## Uncharacterized protein (NCU04522) in Neurospora crassa

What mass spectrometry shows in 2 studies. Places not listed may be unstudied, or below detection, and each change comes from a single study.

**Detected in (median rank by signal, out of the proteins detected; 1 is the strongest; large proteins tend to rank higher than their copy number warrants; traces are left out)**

mycelium  rank 820 of 3600 (1 study)
conidia  rank 1600 of 3600 (1 study)
cultured cells  rank 2000 of 3600 (1 study)